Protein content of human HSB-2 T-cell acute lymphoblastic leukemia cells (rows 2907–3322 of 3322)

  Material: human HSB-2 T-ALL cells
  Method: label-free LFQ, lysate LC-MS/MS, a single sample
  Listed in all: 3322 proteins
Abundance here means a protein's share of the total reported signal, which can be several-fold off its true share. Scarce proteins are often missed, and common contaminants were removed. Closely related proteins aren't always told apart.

rank	gene	name	amount (ppm)
2907	RABGAP1L	Rab GTPase-activating protein 1-like	9.1
2908	ITGA5	Integrin alpha-5	9.1
2909	AKT2/AKT3	RAC-beta serine/threonine-protein kinase	9.1
2910	STING1	Stimulator of interferon genes protein	9.1
2911	SAP130	Histone deacetylase complex subunit SAP130	9.1
2912	NGDN	Neuroguidin	9.1
2913	ARAP1	Arf-GAP with Rho-GAP domain, ANK repeat and PH domain-containing protein 1	9.1
2914	RABEP2	Rab GTPase-binding effector protein 2	9.1
2915	CDK13	Cyclin-dependent kinase 13	9.1
2916	SIGMAR1	Sigma non-opioid intracellular receptor 1	9
2917	GADD45GIP1	Large ribosomal subunit protein mL64	9
2918	MPG	DNA-3-methyladenine glycosylase	9
2919	YARS2	Tyrosine--tRNA ligase, mitochondrial	9
2920	ALDH3A2/ALDH3B2/ALDH3B1/…	Aldehyde dehydrogenase family 3 member A2	9
2921	KIF20A	Kinesin-like protein KIF20A	8.9
2922	SAR1B	Small COPII coat GTPase SAR1B	8.9
2923	MED29	Mediator of RNA polymerase II transcription subunit 29	8.9
2924	NDC1	Nucleoporin NDC1	8.9
2925	GMPPA	Mannose-1-phosphate guanylyltransferase regulatory subunit alpha	8.9
2926	ERBIN/LRRC7	Erbin	8.9
2927	NEDD1	Protein NEDD1	8.9
2928	UTP4	U3 small nucleolar RNA-associated protein 4 homolog	8.9
2929	NOC4L	Nucleolar complex protein 4 homolog	8.8
2930	WEE1	Wee1-like protein kinase	8.8
2931	CDC27	Cell division cycle protein 27 homolog	8.8
2932	SHOC2	Leucine-rich repeat protein SHOC-2	8.8
2933	SORT1	Sortilin	8.8
2934	PATL1	Protein PAT1 homolog 1	8.8
2935	TRIAP1	TP53-regulated inhibitor of apoptosis 1	8.8
2936	PLBD2	Putative phospholipase B-like 2	8.8
2937	DYRK1A/DYRK1B	Dual specificity tyrosine-phosphorylation-regulated kinase 1A	8.8
2938	TCF25	Ribosome quality control complex subunit TCF25	8.8
2939	DIP2B/DIP2A	Disco-interacting protein 2 homolog B	8.8
2940	CUX1	Homeobox protein cut-like 1	8.8
2941	CDC16	Cell division cycle protein 16 homolog	8.7
2942	NHLRC2	NHL repeat-containing protein 2	8.7
2943	FBXO7	F-box only protein 7	8.7
2944	PDCD2L	Programmed cell death protein 2-like	8.7
2945	DLGAP5	Disks large-associated protein 5	8.7
2946	TIMELESS	Protein timeless homolog	8.7
2947	YTHDF1	YTH domain-containing family protein 1	8.7
2948	TRIM21	E3 ubiquitin-protein ligase TRIM21	8.6
2949	ZMYND8	MYND-type zinc finger-containing chromatin reader ZMYND8	8.6
2950	TMEM214	Transmembrane protein 214	8.6
2951	CNOT8	CCR4-NOT transcription complex subunit 8	8.6
2952	LIMD1	LIM domain-containing protein 1	8.6
2953	MEAF6	Chromatin modification-related protein MEAF6	8.6
2954	BTAF1	TATA-binding protein-associated factor 172	8.6
2955	BLOC1S1	Biogenesis of lysosome-related organelles complex 1 subunit 1	8.6
2956	SDE2	Splicing regulator SDE2	8.6
2957	CASP10	Caspase-10	8.6
2958	PAXX	Protein PAXX	8.5
2959	CHD1	Chromodomain-helicase-DNA-binding protein 1	8.5
2960	PNISR	Arginine/serine-rich protein PNISR	8.5
2961	ARMC8	Armadillo repeat-containing protein 8	8.5
2962	OPTN	Optineurin	8.5
2963	SP100/SP140L	Nuclear autoantigen Sp-100	8.5
2964	GSE1	Genetic suppressor element 1	8.5
2965	ZC3HC1	Zinc finger C3HC-type protein 1	8.4
2966	EP300	Histone acetyltransferase p300	8.4
2967	PTPN2	Tyrosine-protein phosphatase non-receptor type 2	8.4
2968	RBMS1/RBMS3	RNA-binding motif, single-stranded-interacting protein 1	8.4
2969	BAIAP2	BAR/IMD domain-containing adapter protein 2	8.4
2970	METTL16	RNA N(6)-adenosine-methyltransferase METTL16	8.4
2971	NDUFB5	NADH dehydrogenase [ubiquinone] 1 beta subcomplex subunit 5, mitochondrial	8.4
2972	MRPL28	Large ribosomal subunit protein bL28m	8.3
2973	YPEL5	Protein yippee-like 5	8.3
2974	TAF7	Transcription initiation factor TFIID subunit 7	8.3
2975	APLP2	Amyloid beta precursor like protein 2	8.3
2976	TNRC6B	Trinucleotide repeat-containing gene 6B protein	8.3
2977	TTC5	Tetratricopeptide repeat protein 5	8.3
2978	MX1/MX2	Interferon-induced GTP-binding protein Mx1	8.3
2979	ZNG1A/ZNG1B/ZNG1E/…	Zinc-regulated GTPase metalloprotein activator 1A	8.3
2980	NCAPG2	Condensin-2 complex subunit G2	8.3
2981	ZC3H7B	Zinc finger CCCH domain-containing protein 7B	8.3
2982	KIAA1143	Uncharacterized protein KIAA1143	8.3
2983	DPP7	Dipeptidyl peptidase 2	8.2
2984	USP3	Ubiquitin carboxyl-terminal hydrolase 3	8.2
2985	DCTN6	Dynactin subunit 6	8.2
2986	POLR1H	DNA-directed RNA polymerase I subunit RPA12	8.2
2987	URB1	Nucleolar pre-ribosomal-associated protein 1	8.2
2988	OSBPL9	Oxysterol-binding protein-related protein 9	8.2
2989	MEN1	Menin	8.2
2990	PREX1	Phosphatidylinositol 3,4,5-trisphosphate-dependent Rac exchanger 1 protein	8.2
2991	EEF2K	Eukaryotic elongation factor 2 kinase	8.2
2992	SENP3	Sentrin-specific protease 3	8.1
2993	IRAK4	Interleukin-1 receptor-associated kinase 4	8.1
2994	BROX	BRO1 domain-containing protein BROX	8.1
2995	MIA2	Melanoma inhibitory activity protein 2	8.1
2996	RABL6	Rab-like protein 6	8.1
2997	CERS2	Ceramide synthase 2	8.1
2998	NBAS	NBAS subunit of NRZ tethering complex	8.1
2999	GTF2A1	Transcription initiation factor IIA subunit 1	8.1
3000	KNOP1	Lysine-rich nucleolar protein 1	8
3001	CLIP1	CAP-Gly domain-containing linker protein 1	8
3002	SQSTM1	Sequestosome-1	8
3003	VAMP7	Vesicle-associated membrane protein 7	8
3004	BPNT2	Golgi-resident adenosine 3',5'-bisphosphate 3'-phosphatase	8
3005	PEA15	Astrocytic phosphoprotein PEA-15	8
3006	BLOC1S4	Biogenesis of lysosome-related organelles complex 1 subunit 4	8
3007	NDUFC2/NDUFC2-KCTD14	NADH dehydrogenase [ubiquinone] 1 subunit C2	8
3008	TRAPPC11	Trafficking protein particle complex subunit 11	8
3009	TRIM65	E3 ubiquitin-protein ligase TRIM65	7.9
3010	EXOC3	Exocyst complex component 3	7.9
3011	ARK2N	Protein ARK2N	7.9
3012	RFX1/RFX2	MHC class II regulatory factor RFX1	7.9
3013	HARS2	Histidine--tRNA ligase, mitochondrial	7.9
3014	CHEK1	Serine/threonine-protein kinase Chk1	7.9
3015	NSUN5/NSUN5P2/NSUN5P1	28S rRNA (cytosine-C(5))-methyltransferase	7.9
3016	RASSF5	Ras association domain-containing protein 5	7.9
3017	FNBP4	Formin-binding protein 4	7.8
3018	NOB1	RNA-binding protein NOB1	7.8
3019	CBLL1	E3 ubiquitin-protein ligase Hakai	7.8
3020	C5orf22	UPF0489 protein C5orf22	7.8
3021	SPR	Sepiapterin reductase	7.8
3022	NT5C	5'(3')-deoxyribonucleotidase, cytosolic type	7.8
3023	ZNF24	Zinc finger protein 24	7.8
3024	MCCC2	Methylcrotonoyl-CoA carboxylase beta chain, mitochondrial	7.8
3025	TRIM26	Tripartite motif-containing protein 26	7.8
3026	ACOT1/ACOT2	Acyl-coenzyme A thioesterase 1	7.8
3027	CDK12	Cyclin-dependent kinase 12	7.8
3028	AKT1	RAC-alpha serine/threonine-protein kinase	7.8
3029	CYP4F22	Ultra-long-chain fatty acid omega-hydroxylase	7.8
3030	C19orf53	Leydig cell tumor 10 kDa protein homolog	7.8
3031	NSA2	Ribosome biogenesis protein NSA2 homolog	7.7
3032	ACTR10	Actin-related protein 10	7.7
3033	SLAIN2	SLAIN motif-containing protein 2	7.7
3034	POLR1B	DNA-directed RNA polymerase I subunit RPA2	7.7
3035	ORC4	Origin recognition complex subunit 4	7.7
3036	MIA3	Transport and Golgi organization protein 1 homolog	7.7
3037	TUT7	Terminal uridylyltransferase 7	7.7
3038	MARK3	MAP/microtubule affinity-regulating kinase 3	7.7
3039	REXO2	Oligoribonuclease, mitochondrial	7.7
3040	BDH2	Dehydrogenase/reductase SDR family member 6	7.7
3041	TOR1A	Torsin-1A	7.6
3042	SLC35A4	SLC35A4 upstream open reading frame protein	7.6
3043	SEC11C	Signal peptidase complex catalytic subunit SEC11C	7.6
3044	GOLGA2	Golgin subfamily A member 2	7.6
3045	SLC43A3	Equilibrative nucleobase transporter 1	7.6
3046	COMMD2	COMM domain-containing protein 2	7.6
3047	SIGLEC6	Sialic acid-binding Ig-like lectin 6	7.6
3048	MCU	Calcium uniporter protein, mitochondrial	7.5
3049	ARID1B	AT-rich interactive domain-containing protein 1B	7.5
3050	SCAF1	Splicing factor, arginine/serine-rich 19	7.5
3051	MRPL21	Large ribosomal subunit protein bL21m	7.5
3052	DMTN	Dematin	7.5
3053	GIMAP6	GTPase IMAP family member 6	7.5
3054	PRKAG1	5'-AMP-activated protein kinase subunit gamma-1	7.5
3055	PRCP	Lysosomal Pro-X carboxypeptidase	7.5
3056	STAT6	Signal transducer and activator of transcription 6	7.5
3057	SP3	Transcription factor Sp3	7.4
3058	GOLT1B	Vesicle transport protein GOT1B	7.4
3059	NOTCH1	Neurogenic locus notch homolog protein 1	7.4
3060	CRELD2	Protein disulfide isomerase CRELD2	7.4
3061	TBK1	Serine/threonine-protein kinase TBK1	7.4
3062	SRFBP1	Serum response factor-binding protein 1	7.3
3063	PSMG3	Proteasome assembly chaperone 3	7.3
3064	SH3BP1	SH3 domain-binding protein 1	7.3
3065	SKIC2	Superkiller complex protein 2	7.3
3066	NSD3	Histone-lysine N-methyltransferase NSD3	7.3
3067	MRPS18A	Large ribosomal subunit protein mL66	7.3
3068	FPGS	Folylpolyglutamate synthase, mitochondrial	7.3
3069	USP19	Ubiquitin carboxyl-terminal hydrolase 19	7.3
3070	FAS	Tumor necrosis factor receptor superfamily member 6	7.2
3071	TNKS1BP1	182 kDa tankyrase-1-binding protein	7.2
3072	TRAPPC1	Trafficking protein particle complex subunit 1	7.2
3073	MAP2K3	Dual specificity mitogen-activated protein kinase kinase 3	7.2
3074	PYCR1	Pyrroline-5-carboxylate reductase 1, mitochondrial	7.2
3075	RNF168	E3 ubiquitin-protein ligase RNF168	7.2
3076	NFATC3	Nuclear factor of activated T-cells, cytoplasmic 3	7.2
3077	PLS1	Plastin-1	7.1
3078	MRPL35	Large ribosomal subunit protein bL35m	7.1
3079	TBC1D10A	TBC1 domain family member 10A	7.1
3080	APOOL	MICOS complex subunit MIC27	7.1
3081	PDPK1/PDPK2P	3-phosphoinositide-dependent protein kinase 1	7.1
3082	USP36	Ubiquitin carboxyl-terminal hydrolase 36	7
3083	PBXIP1	Pre-B-cell leukemia transcription factor-interacting protein 1	7
3084	SAP30	Histone deacetylase complex subunit SAP30	7
3085	SUPV3L1	ATP-dependent RNA helicase SUPV3L1, mitochondrial	7
3086	PHF2	Lysine-specific demethylase PHF2	7
3087	EPDR1	Mammalian ependymin-related protein 1	7
3088	CBX4	E3 SUMO-protein ligase CBX4	7
3089	SMAD1/SMAD5	Mothers against decapentaplegic homolog 1	7
3090	CCS	Copper chaperone for superoxide dismutase	6.9
3091	MTPAP	Poly(A) RNA polymerase, mitochondrial	6.9
3092	TACC1	Transforming acidic coiled-coil-containing protein 1	6.9
3093	DNAJB12	DnaJ homolog subfamily B member 12	6.9
3094	SLBP	Histone RNA hairpin-binding protein	6.9
3095	PCIF1	mRNA (2'-O-methyladenosine-N(6)-)-methyltransferase	6.9
3096	UBL4A	Ubiquitin-like protein 4A	6.9
3097	GNPAT	Dihydroxyacetone phosphate acyltransferase	6.9
3098	TAF6	Transcription initiation factor TFIID subunit 6	6.9
3099	STX8	Syntaxin-8	6.8
3100	NFXL1	NF-X1-type zinc finger protein NFXL1	6.8
3101	PPP4R1	Serine/threonine-protein phosphatase 4 regulatory subunit 1	6.8
3102	REL	Proto-oncogene c-Rel	6.8
3103	HDDC2	5'-deoxynucleotidase HDDC2	6.8
3104	RBM19	Probable RNA-binding protein 19	6.8
3105	BRD8	Bromodomain-containing protein 8	6.8
3106	DGUOK	Deoxyguanosine kinase, mitochondrial	6.8
3107	TTF2	Transcription termination factor 2	6.8
3108	TOR1AIP2	Torsin-1A-interacting protein 2	6.7
3109	RPS19BP1	Active regulator of SIRT1	6.7
3110	TXNIP	Thioredoxin-interacting protein	6.7
3111	NSL1	Kinetochore-associated protein NSL1 homolog	6.7
3112	COX20	Cytochrome c oxidase assembly protein COX20, mitochondrial	6.6
3113	FGFR1OP2	FGFR1 oncogene partner 2	6.6
3114	DCTN5	Dynactin subunit 5	6.6
3115	PEX11B	Peroxisomal membrane protein 11B	6.6
3116	JMJD6	Bifunctional arginine demethylase and lysyl-hydroxylase JMJD6	6.6
3117	DTNBP1	Dysbindin	6.5
3118	RABGEF1	Rab5 GDP/GTP exchange factor	6.5
3119	TRMT61A	tRNA (adenine(58)-N(1))-methyltransferase catalytic subunit TRMT61A	6.5
3120	ANXA3	Annexin A3	6.5
3121	MBOAT2	Membrane-bound glycerophospholipid O-acyltransferase 2	6.5
3122	ATL1	Atlastin-1	6.5
3123	DNTTIP1	Deoxynucleotidyltransferase terminal-interacting protein 1	6.4
3124	SPOCK2	Testican-2	6.4
3125	LDAH	Lipid droplet-associated hydrolase	6.4
3126	PIGK	GPI-anchor transamidase	6.4
3127	FASTKD5	FAST kinase domain-containing protein 5, mitochondrial	6.4
3128	IMP4	U3 small nucleolar ribonucleoprotein protein IMP4	6.4
3129	INPP5K	Inositol polyphosphate 5-phosphatase K	6.3
3130	BIRC6/MIEF2	Dual E2 ubiquitin-conjugating enzyme/E3 ubiquitin-protein ligase BIRC6	6.3
3131	DICER1	Endoribonuclease Dicer	6.3
3132	ZMIZ1/ZMIZ2	Zinc finger MIZ domain-containing protein 1	6.3
3133	ASPSCR1	Tether containing UBX domain for GLUT4	6.3
3134	PPP2R5A	Serine/threonine-protein phosphatase 2A 56 kDa regulatory subunit alpha isoform	6.3
3135	PCCA	Propionyl-CoA carboxylase alpha chain, mitochondrial	6.3
3136	DHRS4/DHRS4L1	Dehydrogenase/reductase SDR family member 4	6.3
3137	MRM3	rRNA methyltransferase 3, mitochondrial	6.3
3138	ENDOG	Endonuclease G, mitochondrial	6.3
3139	SLC35E1	Solute carrier family 35 member E1	6.3
3140	NDUFB3	NADH dehydrogenase [ubiquinone] 1 beta subcomplex subunit 3	6.2
3141	MRPS33	Small ribosomal subunit protein mS33	6.2
3142	IAH1	Isoamyl acetate-hydrolyzing esterase 1 homolog	6.2
3143	MED14	Mediator of RNA polymerase II transcription subunit 14	6.2
3144	TCEAL4	Transcription elongation factor A protein-like 4	6.2
3145	DLGAP4	Disks large-associated protein 4	6.1
3146	F2R	Proteinase-activated receptor 1	6.1
3147	IKBKB	Inhibitor of nuclear factor kappa-B kinase subunit beta	6.1
3148	DGKZ/DGKI	Diacylglycerol kinase zeta	6.1
3149	CPD	Carboxypeptidase D	6.1
3150	RBM15B	Putative RNA-binding protein 15B	6.1
3151	GPALPP1	GPALPP motifs-containing protein 1	6
3152	NOM1	Nucleolar MIF4G domain-containing protein 1	6
3153	RING1	E3 ubiquitin-protein ligase RING1	6
3154	USP38	Ubiquitin carboxyl-terminal hydrolase 38	6
3155	MED17	Mediator of RNA polymerase II transcription subunit 17	5.9
3156	NAA25	N-alpha-acetyltransferase 25, NatB auxiliary subunit	5.9
3157	PHF3	PHD finger protein 3	5.8
3158	SFXN2	Sideroflexin-2	5.8
3159	PGGT1B	Geranylgeranyl transferase type-1 subunit beta	5.8
3160	ITPR3	Inositol 1,4,5-trisphosphate-gated calcium channel ITPR3	5.8
3161	ARIH2	E3 ubiquitin-protein ligase ARIH2	5.8
3162	NDRG2	Protein NDRG2	5.8
3163	RBM12B	RNA-binding protein 12B	5.8
3164	ROCK2	Rho-associated protein kinase 2	5.7
3165	PCF11	Pre-mRNA cleavage complex 2 protein Pcf11	5.7
3166	CDCA5	Sororin	5.7
3167	EPM2AIP1	EPM2A-interacting protein 1	5.7
3168	BRAT1	Integrator complex assembly factor BRAT1	5.7
3169	CBX8	Chromobox protein homolog 8	5.7
3170	PNKP	Bifunctional polynucleotide phosphatase/kinase	5.7
3171	TRMT1	tRNA (guanine(26)-N(2))-dimethyltransferase	5.6
3172	ARMCX3	Armadillo repeat-containing X-linked protein 3	5.6
3173	COMMD1	COMM domain-containing protein 1	5.6
3174	SLC12A2	Solute carrier family 12 member 2	5.6
3175	ORC3	Origin recognition complex subunit 3	5.6
3176	EHBP1L1	EH domain-binding protein 1-like protein 1	5.6
3177	RAB22A/RAB31	Ras-related protein Rab-22A	5.5
3178	NSMCE4A/EID3	Non-structural maintenance of chromosomes element 4 homolog A	5.5
3179	VRK3	Serine/threonine-protein kinase VRK3	5.5
3180	MRPL30	Large ribosomal subunit protein uL30m	5.4
3181	CHUK	Inhibitor of nuclear factor kappa-B kinase subunit alpha	5.4
3182	FOCAD	Focadhesin	5.4
3183	SAMD9/SAMD9L	Sterile alpha motif domain-containing protein 9	5.4
3184	NQO1	NAD(P)H dehydrogenase [quinone] 1	5.4
3185	DUSP11	RNA/RNP complex-1-interacting phosphatase	5.4
3186	PTTG1/PTTG2	Securin	5.4
3187	FOXP4	Forkhead box protein P4	5.3
3188	USF1	Upstream stimulatory factor 1	5.3
3189	ANKRD13A/ANKRD13D	Ankyrin repeat domain-containing protein 13A	5.3
3190	MYO5A/MYO5C	Unconventional myosin-Va	5.3
3191	FAM120B	Constitutive coactivator of peroxisome proliferator-activated receptor gamma	5.3
3192	CYB5R4	Cytochrome b5 reductase 4	5.3
3193	MTM1	Myotubularin	5.3
3194	MAP3K20	Mitogen-activated protein kinase kinase kinase 20	5.3
3195	OVCA2	Esterase OVCA2	5.2
3196	ATL2	Atlastin-2	5.2
3197	PIKFYVE	1-phosphatidylinositol 3-phosphate 5-kinase	5.2
3198	LUZP1	Leucine zipper protein 1	5.2
3199	PODXL	Podocalyxin	5.1
3200	ZFAND5	AN1-type zinc finger protein 5	5.1
3201	NUDT15	Nucleotide triphosphate diphosphatase NUDT15	5.1
3202	CD5	T-cell surface glycoprotein CD5	5
3203	UBE4B	Ubiquitin conjugation factor E4 B	5
3204	HIP1R	Huntingtin-interacting protein 1-related protein	4.9
3205	TDP1	Tyrosyl-DNA phosphodiesterase 1	4.9
3206	MIF4GD	MIF4G domain-containing protein	4.9
3207	AKAP17A	A-kinase anchor protein 17A	4.9
3208	CENPH	Centromere protein H	4.8
3209	BAG4	BAG family molecular chaperone regulator 4	4.8
3210	EIF4ENIF1	Eukaryotic translation initiation factor 4E transporter	4.8
3211	MRPL55	Large ribosomal subunit protein mL55	4.8
3212	MAP3K7	Mitogen-activated protein kinase kinase kinase 7	4.8
3213	C2CD5	C2 domain-containing protein 5	4.7
3214	UCKL1	Uridine-cytidine kinase-like 1	4.7
3215	KLC4	Kinesin light chain 4	4.6
3216	MED10	Mediator of RNA polymerase II transcription subunit 10	4.6
3217	BCR	Breakpoint cluster region protein	4.6
3218	POGK	Pogo transposable element with KRAB domain	4.6
3219	SETD1A/SETD1B	Histone-lysine N-methyltransferase SETD1A	4.6
3220	SBF1	Myotubularin-related protein 5	4.5
3221	BUD23	18S rRNA (guanine-N(7))-methyltransferase	4.5
3222	TCF12/TCF4	Transcription factor 12	4.5
3223	DHRS7B	Dehydrogenase/reductase SDR family member 7B	4.4
3224	MSTO1	Protein misato homolog 1	4.4
3225	UBL7	Ubiquitin-like protein 7	4.4
3226	RFX5	DNA-binding protein RFX5	4.3
3227	CXXC1	CXXC-type zinc finger protein 1	4.3
3228	ESCO2	N-acetyltransferase ESCO2	4.3
3229	SETMAR	Histone-lysine N-methyltransferase SETMAR	4.3
3230	SYNJ2	Synaptojanin-2	4.2
3231	NLN	Neurolysin, mitochondrial	4.2
3232	WASH3P/WASH2P/WASHC1/…	Putative WAS protein family homolog 3	4.2
3233	SNTB2	Beta-2-syntrophin	4.2
3234	PTPRA	Receptor-type tyrosine-protein phosphatase alpha	4.2
3235	PLEKHO2	Pleckstrin homology domain-containing family O member 2	4.2
3236	PNMA2	Paraneoplastic antigen Ma2	4.2
3237	GTF2H2C/GTF2H2	General transcription factor IIH subunit 2-like protein	4.2
3238	MYO1C	Unconventional myosin-Ic	4.2
3239	PLOD1	Procollagen-lysine,2-oxoglutarate 5-dioxygenase 1	4.1
3240	PRR12	Proline-rich protein 12	4.1
3241	TOPBP1	DNA topoisomerase 2-binding protein 1	4.1
3242	ANLN	Anillin	4.1
3243	PXDN	Peroxidasin homolog	4.1
3244	PLCG2	1-phosphatidylinositol 4,5-bisphosphate phosphodiesterase gamma-2	4.1
3245	ETNK1	Ethanolamine kinase 1	4.1
3246	IRF2	Interferon regulatory factor 2	4
3247	INTS12	Integrator complex subunit 12	4
3248	BORCS6	BLOC-1-related complex subunit 6	4
3249	CXCR4	C-X-C chemokine receptor type 4	3.9
3250	PTPN9	Tyrosine-protein phosphatase non-receptor type 9	3.9
3251	USP4	Ubiquitin carboxyl-terminal hydrolase 4	3.9
3252	DDX3Y	ATP-dependent RNA helicase DDX3Y	3.9
3253	SNUPN	Snurportin-1	3.9
3254	STARD3NL	STARD3 N-terminal-like protein	3.8
3255	INTS5	Integrator complex subunit 5	3.8
3256	SLC30A1/APOBEC3F/APOBEC3D	Proton-coupled zinc antiporter SLC30A1	3.8
3257	DAAM1	Disheveled-associated activator of morphogenesis 1	3.8
3258	ZNF217/ZNF516/ZNF536	Zinc finger protein 217	3.7
3259	RPL26L1	Ribosomal protein uL24-like	3.7
3260	UTP3	Something about silencing protein 10	3.7
3261	MT2A/MT1M/MT1X/…	Metallothionein-2	3.7
3262	STX18	Syntaxin-18	3.7
3263	WDR47	WD repeat-containing protein 47	3.6
3264	TRIP10	Cdc42-interacting protein 4	3.6
3265	TGOLN2	Trans-Golgi network integral membrane protein 2	3.6
3266	TTI2	TELO2-interacting protein 2	3.6
3267	PJA2	E3 ubiquitin-protein ligase Praja-2	3.5
3268	PHF8	Histone lysine demethylase PHF8	3.5
3269	UBR5	E3 ubiquitin-protein ligase UBR5	3.5
3270	CC2D1B	Coiled-coil and C2 domain-containing protein 1B	3.4
3271	APBA2	Amyloid-beta A4 precursor protein-binding family A member 2	3.4
3272	GTF2A2	Transcription initiation factor IIA subunit 2	3.4
3273	SENP1	Sentrin-specific protease 1	3.4
3274	DOCK11	Dedicator of cytokinesis protein 11	3.3
3275	EML3	Echinoderm microtubule-associated protein-like 3	3.3
3276	ENAH	Protein enabled homolog	3.2
3277	CXXC5	CXXC-type zinc finger protein 5	3.1
3278	KCTD10/TNFAIP1/KCTD13	BTB/POZ domain-containing adapter for CUL3-mediated RhoA degradation protein 3	3.1
3279	ARFIP2	Arfaptin-2	3.1
3280	DDHD2	Triacylglycerol hydrolase DDHD2	3.1
3281	GBP5	Guanylate-binding protein 5	3.1
3282	PITPNM1	Membrane-associated phosphatidylinositol transfer protein 1	3
3283	TBPL1	TATA box-binding protein-like 1	3
3284	METTL15	12S rRNA N(4)-cytidine methyltransferase METTL15	3
3285	TFDP1	Transcription factor Dp-1	2.9
3286	RALGAPA1	Ral GTPase-activating protein subunit alpha-1	2.9
3287	BCAP29	B-cell receptor-associated protein 29	2.8
3288	MON2	Protein MON2 homolog	2.8
3289	MGA	MAX gene-associated protein	2.6
3290	MRPL34	Large ribosomal subunit protein bL34m	2.6
3291	TOP3B	DNA topoisomerase 3-beta-1	2.5
3292	CYBA	Cytochrome b-245 light chain	2.4
3293	TTK	Dual specificity protein kinase TTK	2.4
3294	SLC4A2	Anion exchange protein 2	2.3
3295	CRIPT	Cysteine-rich PDZ-binding protein	2.3
3296	DCAKD	Dephospho-CoA kinase domain-containing protein	2.3
3297	THADA	tRNA (32-2'-O)-methyltransferase regulator THADA	2.3
3298	SIK3	Serine/threonine-protein kinase SIK3	2.2
3299	TCIRG1	V-type proton ATPase 116 kDa subunit a 3	2.2
3300	CDK17/CDK16	Cyclin-dependent kinase 17	2.2
3301	SLC12A7	Solute carrier family 12 member 7	2.2
3302	EMILIN2	EMILIN-2	2.1
3303	RIN3	Ras and Rab interactor 3	2.1
3304	APAF1	Apoptotic protease-activating factor 1	2.1
3305	RXRB/RXRA	Retinoic acid receptor RXR-beta	2.1
3306	DHTKD1	2-oxoadipate dehydrogenase complex component E1	2
3307	COMMD7	COMM domain-containing protein 7	2
3308	MRTFB	Myocardin-related transcription factor B	2
3309	BAHD1	Bromo adjacent homology domain-containing 1 protein	1.9
3310	SPATA33	Spermatogenesis-associated protein 33	1.8
3311	ZNF146	Zinc finger protein OZF	1.7
3312	RBM45	RNA-binding protein 45	1.6
3313	BATF3	Basic leucine zipper transcriptional factor ATF-like 3	1.5
3314	RP9	Retinitis pigmentosa 9 protein	1.5
3315	FZD6	Frizzled-6	1.4
3316	TWSG1	Twisted gastrulation protein homolog 1	1.3
3317	DEGS1	Sphingolipid delta(4)-desaturase DES1	1.2
3318	CRTC2	CREB-regulated transcription coactivator 2	1.1
3319	MICU2	Calcium uptake protein 2, mitochondrial	0.87
3320	TAOK2	Serine/threonine-protein kinase TAO2	0.76
3321	ERGIC2	Endoplasmic reticulum-Golgi intermediate compartment protein 2	0.45
3322	MROH1	Maestro heat-like repeat-containing protein family member 1	0.38